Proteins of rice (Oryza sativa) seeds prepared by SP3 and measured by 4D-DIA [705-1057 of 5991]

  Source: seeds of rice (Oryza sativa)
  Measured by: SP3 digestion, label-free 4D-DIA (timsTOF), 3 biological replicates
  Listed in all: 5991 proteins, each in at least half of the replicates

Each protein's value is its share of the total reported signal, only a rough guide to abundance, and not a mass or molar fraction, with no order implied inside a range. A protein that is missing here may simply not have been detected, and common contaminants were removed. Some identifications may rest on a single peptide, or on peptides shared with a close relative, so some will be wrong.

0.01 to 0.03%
symbol,accession,protein_name
60SP0,P41095,Large ribosomal subunit protein uL10
A0PIY6,A0PIY6,RVDE1
ABCG37,Q8GU89,ABC transporter G family member 37
ACC2,B9FK36,Acetyl-CoA carboxylase 2
ACLA-2,Q2QZ86,ATP-citrate synthase alpha chain protein 2
ACT1,Q10DV7,Actin-1
ADF2,Q9AY76,Actin-depolymerizing factor 2
AGPL1,Q6AVT2,"Glucose-1-phosphate adenylyltransferase large subunit 1, chloroplastic/amyloplastic"
ARG1,Q7X7N2,"Arginase 1, mitochondrial"
B1056G08.113,Q0D4N2,Small ribosomal subunit protein uS2
B1056G08.137,Q7EZ65,alanine transaminase
B1144D11.37-1,A0A8J8YJH4,Os01g0559000 protein
B1150F11.18-1,A0A0P0VCK9,S-formylglutathione hydrolase
BGLU1,Q5QMT0,Beta-glucosidase 1
BGLU7,Q75I93,Beta-glucosidase 7
BIP103,Q762B4,Proton pump-interactor BIP103
BIP131,Q6ZBF6,Proton pump-interactor BIP131
CATA,Q0E4K1,Catalase isozyme A
CLPB1,Q6F2Y7,Chaperone protein ClpB1
CML7,Q84VG0,Probable calcium-binding protein CML7
COMT,Q6ZD89,Flavone 3'-O-methyltransferase 1
COPE1,Q9MAX6,Coatomer subunit epsilon-1
COPT5.1,Q69P80,Copper transporter 5.1
COX2,P04373,Cytochrome c oxidase subunit 2
CPA,Q93XI4,N-carbamoylputrescine amidase
CPK7,P53684,Calcium-dependent protein kinase 7
CPX,Q7XPL2,"Oxygen-dependent coproporphyrinogen-III oxidase, chloroplastic"
CYN,Q9FWK4,Cyanate hydratase
DAPF,Q2QNF7,"Diaminopimelate epimerase, chloroplastic"
DJA7A/DJA7B/DJA8,P0DO01,"Chaperone protein dnaJ A7A, chloroplastic"
DPE2,Q69Q02,4-alpha-glucanotransferase DPE2
FAHD2,Q10B63,"Oxaloacetate tautomerase FAHD2, mitochondrial"
FTIP7,Q60EW9,FT-interacting protein 7
GER3,Q6YZA9,Germin-like protein 8-2
GER7,Q10BU2,Germin-like protein 3-7
GF14D,Q2R2W2,14-3-3-like protein GF14-D
GF14F,Q06967,14-3-3-like protein GF14-F
GLO5,Q6YT73,Glycolate oxidase 5
GRC2,P48642,"Glutathione reductase, cytosolic"
GSH1-2,Q6Z3A3,"Glutamate--cysteine ligase B, chloroplastic"
HDH,Q5NAY4,"Histidinol dehydrogenase, chloroplastic"
HEMB,Q5Z8V9,"Delta-aminolevulinic acid dehydratase, chloroplastic"
HSP16.9B,Q943E6,16.9 kDa class I heat shock protein 2
HSP16.9C,Q943E7,16.9 kDa class I heat shock protein 3
HSP17.4,P31673,17.4 kDa class I heat shock protein
HSP18.1,Q84Q72,18.1 kDa class I heat shock protein
HSP18.6,Q6K7E9,18.6 kDa class III heat shock protein
HXK7,Q1WM16,Hexokinase-7
IPK1,Q7XQZ6,Inositol-pentakisphosphate 2-kinase IPK1
KOB1,Q40648,Probable voltage-gated potassium channel subunit beta
LKHA4,Q84TA3,Leucine aminopeptidase
LOC_Os03g09140,Q10QM4,"Ras-related protein Rab-6A, putative, expressed"
LOC_Os03g21950,Q10LR5,fumarate hydratase
LOC_Os11g14950,Q2R7U1,"Acetolactate synthase, small subunit, putative"
LOC_Os11g24560,A0A9K3Y8F5,Protein transport protein SEC23
LOC_Os11g33330,Q2R330,"Metallopeptidase family M24 containing protein, expressed"
LOC_Os12g29400,Q2QQY9,"ABA-responsive protein, putative, expressed"
MAGO2,P49030,Protein mago nashi homolog 2
MDAR3,Q652L6,"Monodehydroascorbate reductase 3, cytosolic"
MSBP1,Q9FVZ7,Membrane steroid-binding protein 1
nad7,Q8HCQ3,NAD(P)H dehydrogenase subunit H
NAD9,Q35322,NADH dehydrogenase [ubiquinone] iron-sulfur protein 3
NAP1;2,Q53WK4,Nucleosome assembly protein 1;2
OJ1027_G06.23,A0A8J8YES7,40S ribosomal protein S12
OJ1112_E07.19,A0A0N7KR62,ER lumen protein-retaining receptor-like
OJ1116_C08.106,Q0D7S7,Os07g0213600 protein
OJ1134F05.19,A0A0P0VTD7,Abscisic acid-induced protein
OJ1136_A10.112,A0A0P0XEC6,GMP synthase [glutamine-hydrolyzing]
OJ1297_C09.31,A0A0P0VFM2,Proteasome subunit beta
OJ1364E02.5,Q10NL0,phosphopyruvate hydratase
OJ1457_D07.102,A0A0P0X6A8,"ATP synthase delta' chain, mitochondrial"
OJ1484_G09.129-1,Q0J655,phosphoenolpyruvate carboxylase
OJ1562_B11.134,A0A0P0X829,Os07g0575900 protein
OJ1612_A04.101,A0A0P0X7B7,isopentenyl-diphosphate Delta-isomerase
OJ1641_C04.124-1,A3BGX5,Eukaryotic translation initiation factor 3 subunit E
OJ1714_H10.128,Q7XIM3,Uncharacterized protein
OJ1714_H10.149,Q0D8G2,Cell death associated protein
OJ1753_E03.112,B9FX93,Beta-alanine synthases
OJ1754_E06.18,Q0DMA7,NEDD8-activating enzyme E1 regulatory subunit
OJ1754_E06.25,A3AP50,Heat shock protein cognate 70
OJ1790_D02.29-1,A0A0P0XEU9,"Aspartate kinase, homoserine dehydrogenase"
Os01g0143300,A0A0P0UYD3,Os01g0143300 protein
Os01g0177200,A0A0P0UZE2,Ubiquitin carboxyl-terminal hydrolase
Os01g0179300,A0A0P0UYV5,Os01g0179300 protein
Os01g0196600,A0A979HJQ4,Nucleotide diphosphatase
Os01g0207200,A0A979HJJ4,Os01g0207200 protein
Os01g0210500,A0A8J8XXQ4,Heme binding protein 2
Os01g0210600,A0A0N7KCJ4,Os01g0210600 protein
Os01g0217800,A0A0P0V051,Os01g0217800 protein
Os01g0254000,B9EV02,Os01g0254000 protein
Os01g0276300,A0A0P0V1E6,"Embryonic abundant protein, group 3"
Os01g0315800,A0AA97PYP0,UDP-glucuronate decarboxylase
Os01g0337900,A0A0N7KCW5,Dihydrolipoyl dehydrogenase
Os01g0358400,Q0JMU9,40S ribosomal protein S4
Os01g0375200,A0A0P0V2T4,Os01g0375200 protein
Os01g0505400,Q0JMH0,2-hydroxyacyl-CoA lyase
Os01g0542000,A0A0P0V3R1,Os01g0542000 protein
Os01g0586600,Q0JLN6,Os01g0586600 protein
Os01g0591000,Q7F6Y3,Os01g0591000 protein
Os01g0598600,A0A0P0V4U6,Os01g0598600 protein
Os01g0600000,A0A8J8YRC6,Os01g0600000 protein
Os01g0615200,A0A0P0V588,10-deacetylbaccatin III-10-O-acetyl transferase-like
Os01g0615300,A0A0P0V594,Os01g0615300 protein
Os01g0659200,A2ZW71,H+-exporting ATPase
Os01g0667600,Q0JKK5,GTP-binding protein Rab11b
Os01g0685800,A0A0P0V6P0,ATP synthase subunit beta
Os01g0714900,A0A0P0V7B6,Os01g0714900 protein
Os01g0722800,A0A5S6RDT9,4-hydroxy-4-methyl-2-oxoglutarate aldolase
Os01g0739000,A0A979HJ05,Mitochondrial processing peptidase
Os01g0767100,Q0JJ04,Os01g0767100 protein
Os01g0812900,A0A0P0V9G5,Os01g0812900 protein
Os01g0814900,A2ZYY3,NADH-cytochrome b5 reductase
Os01g0821800,A0A0N7KDZ3,Methionyl-tRNA synthetase-like protein
Os01g0851700,A0A0P0VAE5,"Alpha-1,4 glucan phosphorylase"
Os01g0867700,A0A0P0VAR6,Protein YIP
Os01g0880300,A0A0P0VB54,Pectinesterase
Os01g0915401,Q0JGM8,Cysteine proteinase inhibitor 5
Os01g0944700,A0A9K3Y856,"Endo-1,3-beta-glucanase"
Os01g0958200,A0A0N7KEF9,non-specific serine/threonine protein kinase
Os01g0962400,Q94DM8,Ubiquitin-fold modifier 1
Os02g0100300,A0A0P0VDP5,Os02g0100300 protein
Os02g0122300,A3A2L0,Eukaryotic translation initiation factor 3 subunit J
Os02g0130200,A0A0P0VEH3,Os02g0130200 protein
Os02g0131700,A0A0P0VEB3,Os02g0131700 protein
Os02g0135900,A0A0P0VEK7,Os02g0135900 protein
Os02g0146700,A0A0P0VET4,26S proteasome non-ATPase regulatory subunit 2 homolog
Os02g0158900,Q0E3R4,Os02g0158900 protein
Os02g0178400,P38385,Protein transport protein Sec61 subunit gamma
Os02g0198600,A3A472,DNA-damage inducible protein
Os02g0209000,Q6H8D6,Putative coatomer subunit beta'-3
Os02g0249500,A0A0P0VH21,Os02g0249500 protein
Os02g0285300,A3A5L5,DREPP2 protein
Os02g0325100,A0A0P0VIC3,26S proteasome regulatory particle triple-A ATPase subunit3
Os02g0456100,A0A0P0VIM4,Os02g0456100 protein
Os02g0506500,Q6K6K7,Ubiquitin-like modifier-activating enzyme 5
Os02g0519900,A3A7F2,Elongation factor 2
Os02g0588500,A3A8H9,glycerophosphodiester phosphodiesterase
Os02g0634500,A0A0P0VMF7,ATP-dependent Clp protease proteolytic subunit
Os02g0717800,Q0DY39,Os02g0717800 protein
Os02g0722800,A0A0P0VP77,Os02g0722800 protein
Os02g0760300,A3ABK7,peptidylprolyl isomerase
Os02g0774300,A0A0P0VQ36,DnaK-type molecular chaperone
Os02g0778400,Q6K7H2,UMP-CMP kinase 4
Os02g0788400,A3AC46,Eukaryotic translation initiation factor 3 subunit G
Os02g0793700,A0A0P0VQJ6,Cytochrome b5 domain-containing protein-like
Os02g0797700,A0A0P0VQP5,Transmembrane 9 superfamily member
Os02g0822300,A0A0P0VRQ0,Os02g0822300 protein
Os02g0830100,A0A0N7KGD8,oligopeptidase A
Os03g0101600,Q0DW19,Os03g0101600 protein
Os03g0134300,Q10S55,"ATP phosphoribosyltransferase, chloroplastic"
Os03g0143400,B9FB06,Os03g0143400 protein
Os03g0146000,A3AE34,GTP-binding protein
Os03g0151800,A0A8J8Y500,Os03g0151800 protein
Os03g0158200,Q10RI7,DEAD-box ATP-dependent RNA helicase 38
Os03g0214600,A0A8J8XKV7,Os03g0214600 protein
Os03g0268400,Q84JH5,Probable mannose-1-phosphate guanylyltransferase 1
Os03g0296400,A0A8J8YMS4,Os03g0296400 protein
Os03g0297400,Q0DSN7,Os03g0297400 protein
Os03g0305500,A0A8J8YR24,Os03g0305500 protein
Os03g0335300,B9F8B4,Os03g0335300 protein
Os03g0381500,A3AIJ9,Expressed protein
Os03g0405900,Q7Y0F2,Probable nucleoredoxin 1-2
Os03g0406200,Q40682,Elongation factor 1-delta 2
Os03g0429000,Q10J94,Cysteine proteinase inhibitor 8
Os03g0441500,Q0DQW3,ABC transporter
Os03g0655700,Q0DPW7,3-isopropylmalate dehydrogenase
Os03g0686300,A0A0P0W1J8,Os03g0686300 protein
Os03g0694500,B9FAQ4,Os03g0694500 protein
Os03g0738400,Q0DNR3,Serine hydroxymethyltransferase
Os03g0743400/Os03g0162200/Os10g0418000,Q84MP7,Probable histone H2A variant 3
Os03g0760700,A0A0P0W3B7,aspartate-semialdehyde dehydrogenase
Os03g0762400,A3AMY5,Peroxidase
Os03g0787300,A3ANE8,DnaJ like protein
Os03g0790900,Q852M1,Probable aldehyde oxidase 2
Os03g0804800,B9F6J9,CCT-theta
Os03g0841700,A0A8J8YAG9,Prohibitin
Os04g0254000,A0A0P0W8M0,4-hydroxy-tetrahydrodipicolinate synthase
Os04g0349500,A3ASN4,40S ribosomal protein S8
Os04g0376500,A3AT08,Eukaryotic translation initiation factor 3 subunit H
Os04g0412000,B9FF26,Os04g0412000 protein
Os04g0458300,A0A0P0WB27,Aldose 1-epimerase
Os04g0472300,B9FFN8,glycerophosphodiester phosphodiesterase
Os04g0481200,A0A0P0WBG8,Os04g0481200 protein
Os04g0497300,Q0JC18,Os04g0497300 protein
Os04g0610600,A3AXA4,OSJNBa0085I10.12 protein
Os04g0643300,A0A0P0WFH4,beta-ketoacyl-[acyl-carrier-protein] synthase III
Os04g0661300,B9FCY9,OSJNBa0015K02.19 protein
Os04g0683700,A0A0P0WGG6,4-coumarate--CoA ligase
Os05g0150900,A0A0P0WI14,histidine--tRNA ligase
Os05g0162000,A0A0P0WIA2,Peroxidase
Os05g0163000,A0A0N7KK73,arginine--tRNA ligase
Os05g0247100,Q5W6Z6,Chitinase
Os05g0311000,Q0DJ99,Coatomer subunit delta-2
Os05g0346100,B9FP09,Os05g0346100 protein
Os05g0350600,A0A0P0WL57,Os05g0350600 protein
Os05g0353400,B9FH83,Importin beta 1
Os05g0357600,B9FP43,GTP binding protein
Os05g0367900,A0A0N7KKM8,Os05g0367900 protein
Os05g0373700,Q6I5P5,Nascent polypeptide associated complex alpha chain
Os05g0392700,B9FI34,Os05g0392700 protein
Os05g0415700,A0A0P0WMD4,Beta-hexosaminidase
Os05g0486700,B9FJY7,60S ribosomal protein L24
Os05g0501700,Q0DGY7,Os05g0501700 protein
Os05g0543200,Q0DGA7,Os05g0543200 protein
Os05g0556100,A0A0N7KL79,Os05g0556100 protein
Os05g0558400,B9FLK4,Branched-chain-amino-acid aminotransferase
Os05g0566800,A0A0N7KL93,Cold acclimation protein COR413-TM1
Os05g0567100,Q42456,Aspartic proteinase oryzasin-1
Os05g0586700,A0A0P0WQX1,Os05g0586700 protein
Os06g0110100,A0A0P0WRT7,protein-tyrosine-phosphatase
Os06g0115500,A0A0P0WS58,60S ribosomal protein L13
Os06g0134800,Q0DEU1,Glycine cleavage T protein-like
Os06g0178900,A3B8Y4,H(+)-exporting diphosphatase
Os06g0246500,Q654V6,"Pyruvate dehydrogenase E1 component subunit alpha-2, mitochondrial"
Os06g0247800,A0A0P0WV24,dynamin GTPase
Os06g0254700,A0A0P0WVC1,Calcium binding protein
Os06g0256500,P42863,"Glucose-6-phosphate isomerase, cytosolic B"
Os06g0341300,A0A0P0WWF5,Late embryogenesis abundant protein D-34
Os06g0342200,A3BBG3,Eukaryotic translation initiation factor 4C
Os06g0472200,A3BBQ4,Os06g0472200 protein
Os06g0527800,A0A0P0WX79,Bet v I allergen-like
Os06g0562600,Q0DBI3,T-complex protein 1 subunit epsilon
Os06g0598900,A0A0N7KMD1,Serine-threonine kinase receptor-associated protein
Os06g0600100,A0A0P0WYS6,26S proteasome regulatory particle triple-A ATPase subunit6
Os07g0201100,Q6Z382,Coatomer subunit gamma-2
Os07g0216600,Q7X7E6,17kDa alpha-amylase/trypsin inhibitor 1
Os07g0216700,Q7X8H9,17kDa alpha-amylase/trypsin inhibitor 2
Os07g0420700,A0A0P0X5N3,Os07g0420700 protein
Os07g0435100,B9FWY1,26S proteasome regulatory particle non-ATPase subunit12
Os07g0523300,C7J514,Os07g0523300 protein
Os07g0539100,Q0D5S6,"Beta-1,3-glucanase"
Os07g0573800,Q69WJ9,Os07g0573800 protein
Os07g0592100,A3BLR7,Os07g0592100 protein
Os07g0609000,A0A0P0X8Q0,Os07g0609000 protein
Os07g0657200,A0A0P0X9P3,Os07g0657200 protein
Os07g0660200,B9FUP1,Os07g0660200 protein
Os08g0109200,A3BNX6,Os08g0109200 protein
Os08g0117200,Q69UI2,Small ribosomal subunit protein uS15z
Os08g0135900,A3BPF1,Tryptophan synthase
Os08g0139200,B9FZ00,NAD(P)H dehydrogenase (quinone)
Os08g0205900,Q6ZCF0,"Probable gamma-aminobutyrate transaminase 3, mitochondrial"
Os08g0224700,A0A0P0XDC5,26S proteasome non-ATPase regulatory subunit 1 homolog
Os08g0282400,A3BRI5,Alpha-soluble NSF attachment protein
Os08g0295300,A0A0P0XE22,threonine--tRNA ligase
Os08g0359500,Q6YYB0,Uncharacterized protein Os08g0359500
Os08g0440800,Q0J5E6,NADP-dependent glyceraldehyde-3-phosphate dehydrogenase
Os08g0530200,Q6ZIA1,Os08g0530200 protein
Os09g0133200,Q0J3C1,NADPH-dependent retinol dehydrogenase/reductase
Os09g0324000,A3BXG2,Oleosin
Os09g0474300,A0A0P0XN51,Os09g0474300 protein
Os09g0501850,A0A0P0XP30,peptidylprolyl isomerase
Os09g0525900,A0A0P0XPA1,RHOMBOID-like protein
Os10g0416800,A0A8J8XLQ8,Os10g0416800 protein
Os10g0467600,P48600,Eukaryotic translation initiation factor isoform 4E-2
Os10g0511400,Q0IWG2,Os10g0511400 protein
Os11g0103900,C7J8C7,Os11g0103900 protein
Os11g0128800,A0A8J8Y5E0,Homoserine dehydrogenase
Os11g0174000,Q53PC7,Coatomer subunit beta-1
Os12g0138900,A0A8J8XWU7,2-isopropylmalate synthase
Os12g0147200,Q0IQ43,Os12g0147200 protein
Os12g0183300,Q2QWT4,"3'(2'),5'-bisphosphate nucleotidase"
Os12g0204500,Q0IPG8,Os12g0204500 protein
Os12g0269200,P20698,Prolamin PPROL 17D
Os12g0277500,Q0INX9,Os12g0277500 protein
Os12g0514500,A0A0P0YAS2,Os12g0514500 protein
Os12g0541700,A3CI57,Os12g0541700 protein
Os12g0568800,A3CIK4,Os12g0568800 protein
Os12g0569300,Q0IMH3,Os12g0569300 protein
Os12g0616900,Q2QM55,"Pyruvate dehydrogenase E1 component subunit beta-3, chloroplastic"
Os12g0624000,Q2QLY4,5-methyltetrahydropteroyltriglutamate--homocysteine methyltransferase 2
OSJNBa0016A21.128-2,Q0D7N0,40S ribosomal protein S12
OSJNBa0016O02.9,Q7XJW1,indole-3-glycerol-phosphate synthase
OSJNBa0036B21.4,A3AUG0,OSJNBa0006M15.20 protein
OSJNBa0056I11.12,Q688Q8,acetylornithine transaminase
OSJNBa0057L21.3,A0A5S6RBR1,Chloroplast chaperonin
OSJNBa0091J19.1,Q10CU8,Inosine-5'-monophosphate dehydrogenase
OSJNBb0006N15.11,Q7XMI8,3-oxoacyl-[acyl-carrier-protein] reductase
OSJNBb0021G19.8,Q10C35,Expressed protein
OSJNBb0036F07.7,A0A0N7KI12,sulfate adenylyltransferase
OSJNBb0060J21.31,A0A8J8XJG1,Vesicle trafficking protein
OSJNBb0081B07.22,B9F711,Os03g0822200 protein
OsJ_00954,A2ZQV9,Reticulon-like protein
OsJ_01342,B9EVK2,Peptidyl-prolyl cis-trans isomerase
OsJ_02684,A2ZVM0,Protein kinase domain-containing protein
OsJ_02872,B9EYE7,Long-chain-fatty-acid--CoA ligase
OsJ_04870,A0A8U0WP70,Actin
OsJ_05647,B9F3Q0,Isoleucyl-tRNA synthetase
OsJ_06076,A3A527,Cupin type-1 domain-containing protein
OsJ_07363,A3A8M2,Isopropylmalate dehydrogenase-like domain-containing protein
OsJ_07840,B9F1I6,tripeptidyl-peptidase II
OsJ_08115,B9F2B8,Heat shock 70 kDa protein 17
OsJ_08480,A3ABM0,4-hydroxy-4-methyl-2-oxoglutarate aldolase
OsJ_08514,B9F3F2,YbaK/aminoacyl-tRNA synthetase-associated domain-containing protein
OsJ_08959,B9F4M2,ABC transporter domain-containing protein
OsJ_09326,B9FAY8,Aconitate hydratase
OsJ_10316,A3AGJ2,Uncharacterized protein
OsJ_12866,B9F6C9,Cullin family profile domain-containing protein
OsJ_13062,A3ANX5,Mitochondrial Rho GTPase
OsJ_14561,A0A8J8YRZ9,OSJNBa0044M19.10 protein
OsJ_14706,B9FF16,"1,4-alpha-glucan branching enzyme"
OsJ_15179,A3AUU3,Amine oxidase
OsJ_16095,A3AX85,26S proteasome non-ATPase regulatory subunit 1 homolog
OsJ_16505,A3AYA8,MPN domain-containing protein
OsJ_16640,A0A8J8YMQ7,DUF3700 domain-containing protein
OsJ_16813,A0A8J8Y1K1,DUF2062 domain-containing protein
OsJ_17184,B9FMK1,Dihydrolipoyl dehydrogenase
OsJ_17355,B9FI80,Acyl-coenzyme A oxidase
OsJ_19022,B9FKW6,Proteasome subunit alpha type
OsJ_19352,A0A8J8XEX4,Aldehyde dehydrogenase domain-containing protein
OsJ_21455,B9FTG2,Dihydrolipoamide acetyltransferase component of pyruvate dehydrogenase complex
OsJ_25140,B9FU86,alanine transaminase
OsJ_25614,B9FUX8,Hydroxyproline-rich glycoprotein family protein
OsJ_30005,B9G4J9,Proteasome subunit beta
OsJ_31311,Q8S7J1,NAD(P)H-hydrate epimerase
OsJ_31442,A0A8J8XCG8,phenylalanine--tRNA ligase
OsJ_31517,B9G5R2,glutathione-disulfide reductase
OsJ_34550,B9G8G0,1-acylglycerol-3-phosphate O-acyltransferase
OsJ_35924,B9GCX0,HECT-type E3 ubiquitin transferase
OsJ_36365,A0A8J8Y9B6,Metalloenzyme domain-containing protein
OSL2,Q7XN11,"Gamma-aminobutyrate transaminase 1, mitochondrial"
OST1A,Q0DJC5,Dolichyl-diphosphooligosaccharide--protein glycosyltransferase subunit 1A
P0001A07.7,A0A0P0WI04,methenyltetrahydrofolate cyclohydrolase
P0026H03.35-1,Q6H718,26S proteasome regulatory particle triple-A ATPase subunit4
P0460E08.27,Q94DS1,4-coumarate--CoA ligase
P0475E07.126,Q0D6R8,"phosphoglucomutase (alpha-D-glucose-1,6-bisphosphate-dependent)"
P0498E12.110,Q0J7W5,Band 7 protein
P0569E11.2-1,A0A0N7KR63,Os09g0535000 protein
P0582D05.112,A0A0P0XBD5,Cold shock protein-1
P0698A10.10-1,Q7F4J3,Cytosolic factor-like protein
P0700D12.130,A3BUW0,Chitinase
P0701E03.3-1,A3B9K3,Os06g0211300 protein
PAF1,P52428,Proteasome subunit alpha type-1
PDIL5-2,Q0JD42,Protein disulfide isomerase-like 5-2
PEX11-5,Q5VRJ8,Peroxisomal membrane protein 11-5
PL10A,Q75HJ0,DEAD-box ATP-dependent RNA helicase 37
PLD1,Q43007,Phospholipase D alpha 1
PXG,Q7FAX1,Peroxygenase
PYL10,Q7XBY6,Abscisic acid receptor PYL10
RAB16D,Q2R4Z8,Dehydrin Rab16D
RAN1,Q7F7I7,GTP-binding nuclear protein Ran-1
RBCS,Q2QTK0,"Ribulose bisphosphate carboxylase small subunit, chloroplastic"
RPS3A,P49397,Small ribosomal subunit protein eS1
RPT1A/RPT1B,P0DKJ9,26S proteasome regulatory subunit 7A
SDC1,Q6ESZ9,Serine decarboxylase 1
SGT1,Q0JL44,Protein SGT1 homolog
spdSyn3,B3GPG7,Spermidine synthase 3
STT3A,Q6F2Z1,Dolichyl-diphosphooligosaccharide--protein glycosyltransferase subunit STT3A
TAR1,Q0DKE8,Tryptophan aminotransferase-related protein 1
TBP2,P46466,26S proteasome regulatory subunit 4 homolog
TIF3K1,Q94HF1,Eukaryotic translation initiation factor 3 subunit K
TPR2,Q0J7U6,Protein TOPLESS-RELATED PROTEIN 2
TUBB7,P37832,Tubulin beta-7 chain
VLN5,Q0J716,Villin-5